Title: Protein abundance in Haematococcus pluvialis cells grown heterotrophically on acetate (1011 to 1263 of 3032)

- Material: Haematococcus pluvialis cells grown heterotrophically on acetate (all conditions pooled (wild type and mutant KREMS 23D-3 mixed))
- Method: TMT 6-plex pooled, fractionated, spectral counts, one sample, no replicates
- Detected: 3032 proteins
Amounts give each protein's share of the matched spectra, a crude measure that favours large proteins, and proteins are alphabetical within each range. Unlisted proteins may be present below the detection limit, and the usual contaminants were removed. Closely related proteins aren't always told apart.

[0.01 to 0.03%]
symbol	accession	description
A0A1S6KDX2	A0A1S6KDX2	Lycopene beta cyclase
HaLaN_00074	A0A699Y634	Single-strand binding protein family
HaLaN_00093	A0A699YF52	Mannose-1-phosphate guanylyltransferase
HaLaN_00150	A0A699Y8Q6	Helicase ATP-binding domain-containing protein
HaLaN_00164	A0A699Y8J0	CBS domain-containing protein
HaLaN_00206	A0A699Y6N6	CRM domain-containing protein
HaLaN_00214	A0A699Y8V5	3'(2'),5'-bisphosphate nucleotidase 1
HaLaN_00372	A0A699YRY4	Ubiquitin-fold modifier 1
HaLaN_00415	A0A699Y6M7	Aspartate aminotransferase
HaLaN_00442	A0A699Y6P5	Uncharacterized protein
HaLaN_00514	A0A699YSA1	PLAT domain-containing protein
HaLaN_00546	A0A699Y9J9	Glutaredoxin-dependent peroxiredoxin
HaLaN_00556	A0A699Y9K8	LCIB_C_CA domain-containing protein
HaLaN_00578	A0A699YU93	Aldo_ket_red domain-containing protein
HaLaN_00609	A0A699Y9M7	Trypsin family
HaLaN_00618	A0A699YGI3	S-adenosyl-L-methionine-dependent methyltransferase
HaLaN_00650	A0A699Y789	tRNA-binding domain-containing protein
HaLaN_00692	A0A699ZTD0	Protein kinase domain-containing protein
HaLaN_00737	A0A699YGK9	BRO1 domain-containing protein
HaLaN_00763	A0A699Y7M7	Carbonic anhydrase 3
HaLaN_00904	A0A699Y7Z0	Translation initiation factor IF-1, chloroplastic
HaLaN_01068	A0A699Y8D6	EF-hand domain-containing protein
HaLaN_01140	A0A699YAV7	Uncharacterized protein
HaLaN_01381	A0A699YL55	Aldo_ket_red domain-containing protein
HaLaN_01660	A0A699Y9Q9	Putative glutamate--tRNA ligase, cytoplasmic
HaLaN_01661	A0A699YGC3	GST C-terminal domain-containing protein
HaLaN_01673	A0A699YIW2	Uncharacterized protein
HaLaN_01678	A0A699YC54	EF-hand domain-containing protein
HaLaN_01802	A0A699YJ75	FCP1 homology domain-containing protein
HaLaN_01973	A0A699YCU8	Signal recognition particle receptor subunit beta
HaLaN_01982	A0A699YVZ9	MHD domain-containing protein
HaLaN_02100	A0A699YK06	ER membrane protein complex subunit 1
HaLaN_02163	A0A699YDC6	SEP domain-containing protein
HaLaN_02210	A0A699YDG1	Transaldolase
HaLaN_02325	A0A6A0A3R4	Shikimate kinase
HaLaN_02330	A0A699YBG5	Fe2OG dioxygenase domain-containing protein
HaLaN_02451	A0A699YDZ3	ATP citrate synthase
HaLaN_02454	A0A699YL86	Uncharacterized protein
HaLaN_02469	A0A699YNF0	Hypoxanthine phosphoribosyltransferase
HaLaN_02572	A0A699YC28	Uncharacterized protein
HaLaN_02730	A0A699YLT0	Glutamate-5-semialdehyde dehydrogenase
HaLaN_02789	A0A699YXY6	Uncharacterized protein
HaLaN_02880	A0A699YM58	Uncharacterized protein
HaLaN_02911	A0A699YM85	Uncharacterized protein
HaLaN_02989	A0A699YF60	Arogenate dehydratase
HaLaN_03205	A0A699YDP1	Tryptophan--tRNA ligase
HaLaN_03424	A0A699YEE8	ANK_REP_REGION domain-containing protein
HaLaN_03484	A0A699YEE2	Acetaldehyde dehydrogenase / alcohol dehydrogenase
HaLaN_03656	A0A699Z008	Thylakoid membrane protein
HaLaN_03657	A0A699YF36	Thioredoxin-like protein
HaLaN_03717	A0A699YP70	T-complex protein 1 subunit delta
HaLaN_03820	A0A699YPE3	signal peptidase I
HaLaN_04037	A0A699YHM4	LsmAD domain-containing protein
HaLaN_04055	A0A699YMA8	Thioredoxin reductase
HaLaN_04176	A0A699YQQ9	Magnesium chelatase
HaLaN_04198	A0A699YI11	Uncharacterized protein
HaLaN_04362	A0A699YJ31	26S proteasome non-ATPase regulatory subunit 2 homolog
HaLaN_04436	A0A699YRB8	Uncharacterized protein
HaLaN_04450	A0A699YGQ6	Uncharacterized protein
HaLaN_04503	A0A699ZFW3	Splicing factor 3a, subunit 3
HaLaN_04664	A0A699YH65	GTP_cyclohydro2 domain-containing protein
HaLaN_04731	A0A699ZB71	Thioredoxin domain-containing protein
HaLaN_04757	A0A699Z2E4	Ribosome biogenesis regulatory protein
HaLaN_04795	A0A699YPB2	DEAD-box ATP-dependent RNA helicase
HaLaN_04803	A0A699YK20	Uncharacterized protein
HaLaN_04928	A0A699Z2W6	aspartate kinase
HaLaN_05170	A0A699YQ86	IFT52 central domain-containing protein
HaLaN_05243	A0A699YKI5	AraC family transcriptional regulator
HaLaN_05292	A0A6A0A7S8	Methylenetetrahydrofolate reductase (NAD(P)H)
HaLaN_05307	A0A699YIQ4	Uncharacterized protein
HaLaN_05495	A0A699YL39	Protein kinase domain-containing protein
HaLaN_05814	A0A699Z4Y0	Adenylosuccinate synthetase
HaLaN_05945	A0A699YUY0	VID27 domain-containing protein
HaLaN_06052	A0A699YKT5	Lon N-terminal domain-containing protein
HaLaN_06082	A0A699YW56	Uncharacterized protein
HaLaN_06260	A0A699YVL5	Cystathionine gamma-synthase
HaLaN_06338	A0A699Z647	Golgin-84
HaLaN_06428	A0A699YNX5	Electron transfer flavoprotein subunit beta
HaLaN_06727	A0A699YW23	Glutaredoxin domain-containing protein
HaLaN_06760	A0A699YPV1	Glucose-6-phosphate 1-dehydrogenase
HaLaN_07160	A0A699YYF8	PsbP domain-containing protein
HaLaN_07322	A0A699YXM8	NAD(P) transhydrogenase subunit alpha
HaLaN_07401	A0A699YNX8	UVR domain-containing protein
HaLaN_07407	A0A699YW64	DNA helicase
HaLaN_07461	A0A699YP34	AAA+ ATPase domain-containing protein
HaLaN_07826	A0A699YXC9	Ubiquinol:cytochrome c oxidoreductase 50 kDa core 1 subunit
HaLaN_07875	A0A699YQ19	Protein translocase subunit SecA
HaLaN_08269	A0A699YQD8	Dihydrolipoamide acetyltransferase component of pyruvate dehydrogenase complex
HaLaN_08270	A0A699YYP2	PsbP domain-containing protein
HaLaN_08276	A0A699Z0M7	Uncharacterized protein
HaLaN_08368	A0A699Z0V8	Heat shock protein 70E2
HaLaN_08405	A0A699YQU1	Pyruvate kinase
HaLaN_08593	A0A699Z1D5	Tetratricopeptide SHNi-TPR domain-containing protein
HaLaN_08775	A0A699YTP2	Histidine kinase domain-containing protein
HaLaN_09224	A0A699YVX8	WD_REPEATS_REGION domain-containing protein
HaLaN_09297	A0A699Z2B0	Uncharacterized protein
HaLaN_09318	A0A699ZD66	L51_S25_CI-B8 domain-containing protein
HaLaN_09437	A0A699YTJ0	Photolyase/cryptochrome alpha/beta domain-containing protein
HaLaN_09751	A0A699YW53	Uncharacterized protein
HaLaN_09930	A0A699YWK6	Brefeldin A-inhibited guanine nucleotide-exchange 2-like
HaLaN_09984	A0A699YWP9	Tyrosyl-tRNA synthetase
HaLaN_10146	A0A699Z464	cGMP-dependent protein kinase
HaLaN_10346	A0A699YYJ9	Dynein heavy chain linker domain-containing protein
HaLaN_10353	A0A699ZFH8	Translocon-associated protein subunit alpha
HaLaN_10443	A0A699YVY0	DUF3707 domain-containing protein
HaLaN_10647	A0A699Z5K9	Peptidase M1 membrane alanine aminopeptidase domain-containing protein
HaLaN_10733	A0A699Z5S5	Dehydrogenase/reductase SDR family member 11
HaLaN_10834	A0A699Z787	Ribosomal protein L10
HaLaN_10941	A0A699YZ24	Indole-3-glycerol-phosphate synthase
HaLaN_11022	A0A699Z6W4	Uncharacterized protein
HaLaN_11023	A0A699YZ95	CIA30 domain-containing protein
HaLaN_11285	A0A699YXW2	Kinesin-like protein
HaLaN_11287	A0A699Z7G3	Rhodanese domain-containing protein
HaLaN_11332	A0A699Z797	Pyrroline-5-carboxylate reductase
HaLaN_11406	A0A699Z7G2	Glycine hydroxymethyltransferase
HaLaN_11447	A0A699ZHX5	Uncharacterized protein
HaLaN_11489	A0A699Z837	TPT domain-containing protein
HaLaN_11737	A0A699Z8D1	Uncharacterized protein
HaLaN_11750	A0A699Z0I4	Uncharacterized protein
HaLaN_11794	A0A699Z1I3	3,4-dihydroxy-2-butanone 4-phosphate synthase
HaLaN_12038	A0A699Z9F3	ANK_REP_REGION domain-containing protein
HaLaN_12129	A0A699ZAE9	Uncharacterized protein
HaLaN_12278	A0A699Z097	F-ATPase protein 6
HaLaN_12302	A0A699Z9Q8	14-3-3 protein
HaLaN_12310	A0A699ZJP8	Uncharacterized protein
HaLaN_12549	A0A699ZAB8	GroES-like zinc-binding alcohol dehydrogenase family protein
HaLaN_12585	A0A699ZAF0	Uncharacterized protein
HaLaN_12711	A0A699Z1C5	Aminotran_1_2 domain-containing protein
HaLaN_12888	A0A699ZC36	ATP-dependent chaperone ClpB
HaLaN_13018	A0A699Z4T6	CULLIN_2 domain-containing protein
HaLaN_13035	A0A699ZLC4	Uncharacterized protein
HaLaN_13194	A0A699ZBZ9	Thiazole biosynthetic enzyme
HaLaN_13457	A0A699Z5U4	Aldo_ket_red domain-containing protein
HaLaN_13609	A0A699Z666	Kinesin-like protein
HaLaN_13832	A0A699ZN08	RRM domain-containing protein
HaLaN_13883	A0A699Z5B5	SEC7 domain-containing protein
HaLaN_13955	A0A699ZNA9	Uncharacterized protein
HaLaN_14000	A0A699Z722	Uncharacterized protein
HaLaN_14079	A0A699Z5R5	26S proteasome regulatory subunit
HaLaN_14135	A0A699ZE92	Importin N-terminal domain-containing protein
HaLaN_14152	A0A699ZDT9	PCI domain-containing protein
HaLaN_14183	A0A699Z7G1	Plastid division protein FtsZ2
HaLaN_14298	A0A699Z4R9	Low molecular mass early light-inducible protein HV90, chloroplastic
HaLaN_14365	A0A699Z6E8	Uncharacterized protein
HaLaN_14477	A0A699ZF71	DUF1995 domain-containing protein
HaLaN_14920	A0A699Z988	Homeobox domain-containing protein
HaLaN_14968	A0A699ZHF1	GUN4 domain-containing protein
HaLaN_15215	A0A699Z729	Vps53 N-terminal domain-containing protein
HaLaN_15235	A0A699ZAI5	Methyltransf_25 domain-containing protein
HaLaN_15347	A0A699ZI50	ER membrane protein complex subunit 2
HaLaN_15545	A0A699Z7T0	Conserved oligomeric Golgi complex subunit 7
HaLaN_15663	A0A699ZS71	DUF3458 domain-containing protein
HaLaN_15670	A0A699ZH91	RNA helicase
HaLaN_15778	A0A699ZJA9	26S proteasome regulatory subunit
HaLaN_15779	A0A699ZB30	AAA domain-containing protein
HaLaN_15947	A0A699ZHW1	Uncharacterized protein
HaLaN_15977	A0A699ZJU2	Uncharacterized protein
HaLaN_16409	A0A699ZTZ5	Uncharacterized protein
HaLaN_16502	A0A699ZBQ0	Uncharacterized protein
HaLaN_16714	A0A699ZAN2	Dynein regulatory complex subunit 3
HaLaN_16722	A0A699ZAT5	Protein disulfide isomerase
HaLaN_16816	A0A699ZEW9	Peptidylprolyl isomerase
HaLaN_16997	A0A699ZBA9	Aldedh domain-containing protein
HaLaN_17008	A0A699ZDR2	Uncharacterized protein
HaLaN_17031	A0A699ZBD6	Uncharacterized protein
HaLaN_17038	A0A699ZMK8	30S ribosomal protein S1
HaLaN_17169	A0A699ZFV1	ATP-dependent Clp protease proteolytic subunit
HaLaN_17326	A0A699ZMR9	DNA topoisomerase 1
HaLaN_17631	A0A699ZLN4	HEAT repeat-containing protein 5B
HaLaN_17633	A0A699ZED5	N-acetyltransferase domain-containing protein
HaLaN_17788	A0A699ZNY0	26S proteasome non-ATPase regulatory subunit 1 homolog
HaLaN_17923	A0A699ZF14	NADH dehydrogenase [ubiquinone] 1 alpha subcomplex assembly factor 3
HaLaN_18006	A0A699ZMI5	Pyruvate kinase
HaLaN_18173	A0A699ZY75	Uncharacterized protein
HaLaN_18347	A0A699ZEG5	Mg-protoporphyrin IX chelatase
HaLaN_18533	A0A699ZR35	Enhancer of rudimentary
HaLaN_18577	A0A699ZYY1	PTA_PTB domain-containing protein
HaLaN_18651	A0A699ZZ23	Adenylate kinase
HaLaN_18945	A0A699ZS77	REJ domain-containing protein
HaLaN_18964	A0A699ZHC0	Ribosomal back-translocase
HaLaN_19236	A0A699ZHY9	Histone chaperone domain-containing protein
HaLaN_19308	A0A6A0A011	NADH dehydrogenase [ubiquinone] 1 alpha subcomplex subunit 13
HaLaN_19737	A0A699ZME0	RanBD1 domain-containing protein
HaLaN_19783	A0A6A0A0N9	Cytochrome P450
HaLaN_19909	A0A699ZP08	Uncharacterized protein
HaLaN_20249	A0A699ZJ09	Helicase_PWI domain-containing protein
HaLaN_20826	A0A699ZQ05	ADP,ATP carrier protein
HaLaN_21172	A0A699ZXT5	Alanine-glyoxylate transaminase/(R)-3-amino-2-methylpropionate-pyruvate transaminase
HaLaN_21715	A0A699ZPY9	Uncharacterized protein
HaLaN_22271	A0A699ZRA5	DUF262 domain-containing protein
HaLaN_22729	A0A699ZRB0	22 kDa translocon at the inner membrane of chloroplasts
HaLaN_22752	A0A699ZRC8	SAP domain-containing protein
HaLaN_22783	A0A6A0A0I8	Uncharacterized protein
HaLaN_22828	A0A699ZQ25	Ribosomal protein L15
HaLaN_22993	A0A699ZQJ7	Clathrin assembly factor-like protein
HaLaN_23341	A0A699ZSS8	REJ domain-containing protein
HaLaN_23544	A0A699ZWJ8	Sperm-associated antigen 6
HaLaN_23813	A0A6A0A0I1	Chalcone_isomerase domain-containing protein
HaLaN_23973	A0A6A0A4M2	DUF3707 domain-containing protein
HaLaN_23986	A0A6A0A2B7	Uncharacterized protein
HaLaN_24097	A0A6A0A2G3	ATPase_AAA_core domain-containing protein
HaLaN_24238	A0A6A0A149	Plastocyanin-like domain-containing protein
HaLaN_24557	A0A699ZVC1	Uncharacterized protein
HaLaN_24626	A0A699ZYX3	Adenylate kinase
HaLaN_24869	A0A6A0A4X3	Lactoylglutathione lyase
HaLaN_24917	A0A6A0A4X7	Uncharacterized protein
HaLaN_25103	A0A699ZZP4	Uncharacterized protein
HaLaN_25105	A0A6A0A4Z3	Clathrin heavy chain-like
HaLaN_25136	A0A699ZY26	SKIP_SNW domain-containing protein
HaLaN_25269	A0A6A0A3E7	Phosphoribosylaminoimidazolesuccinocarboxamide synthase
HaLaN_26072	A0A6A0A5C7	NADH dehydrogenase [ubiquinone] 1 alpha subcomplex subunit 12
HaLaN_26320	A0A6A0A5Y7	Thioredoxin domain-containing protein
HaLaN_26377	A0A6A0A6H1	eIF-3 p25
HaLaN_26435	A0A6A0A682	Oxidored_FMN domain-containing protein
HaLaN_26645	A0A6A0A6N0	Uncharacterized protein
HaLaN_26730	A0A6A0A706	Eukaryotic translation initiation factor
HaLaN_26935	A0A6A0A8A3	Histone deacetylase complex subunit SAP18
HaLaN_26976	A0A6A0A7H2	PRKCSH-like domain-containing protein
HaLaN_27259	A0A6A0A7U9	Uncharacterized protein
HaLaN_27569	A0A6A0A8U4	PITH domain-containing protein
HaLaN_27747	A0A6A0AB69	Uncharacterized protein
HaLaN_27828	A0A6A0A8Z8	VOC domain-containing protein
HaLaN_28047	A0A6A0A9I3	Inosine-5'-monophosphate dehydrogenase
HaLaN_28143	A0A6A0A9R9	Ribosomal protein S1 homologue
HaLaN_28321	A0A6A0AA38	Glutathione S-transferase
HaLaN_28449	A0A6A0AAH5	Inosine-5'-monophosphate dehydrogenase
HaLaN_28668	A0A6A0AHT0	Related to beta-1,4-mannosyl-glycoprotein 4-beta-N-acetylglucosaminyltransferase
HaLaN_28765	A0A6A0AAY7	ADP/ATP translocase
HaLaN_28798	A0A6A0ADT1	60S ribosomal protein L22-2
HaLaN_28922	A0A6A0ACZ9	RAN GTPase-activating 1
HaLaN_28953	A0A6A0ABP6	HP domain-containing protein
HaLaN_28985	A0A6A0ABQ7	VWFA domain-containing protein
HaLaN_28987	A0A6A0AE99	Uncharacterized protein
HaLaN_29009	A0A6A0ABT2	Uncoupling protein
HaLaN_29145	A0A6A0AE02	Glycosyltransferase-like protein LARGE2
HaLaN_29266	A0A6A0ACV7	Low-CO2 inducible
HaLaN_29591	A0A6A0ADC2	Starch synthase, chloroplastic/amyloplastic
HaLaN_29645	A0A6A0ADJ0	Acetolactate synthase
HaLaN_29681	A0A6A0AEM2	Syntaxin 6
HaLaN_29965	A0A6A0AEF4	Uncharacterized protein
HaLaN_30319	A0A6A0AGA1	Magnesium chelatase
HaLaN_30400	A0A6A0AFE3	ACB domain-containing protein
HaLaN_30739	A0A6A0AID9	Polyribonucleotide nucleotidyltransferase mitochondrial
HaLaN_31104	A0A6A0AIU1	Uncharacterized protein
HaLaN_32070	A0A6A0AIN4	Methyltranfer_dom domain-containing protein
HaLaN_32158	A0A6A0AIW1	Serine hydroxymethyltransferase
HaLaN_32161	A0A6A0AJE5	Chlorophyll a-b binding protein, chloroplastic
HaLaN_32991	A0A6A0AP04	Mitochondrial aconitate hydratase
orf891	A0A0S2IE99	Putative HNH endonuclease
rpoC1a	A0A2K9YRL1	Beta' subunit of RNA polymerase
rpoC1b	A0A0S2IDC2	DNA-directed RNA polymerase subunit
SG3EUKT974560.1	A0A2K9YRQ9	Hypothetical chloroplast RF1
SG3EUKT975500.1	A0A2K9YRX0	DNA-directed RNA polymerase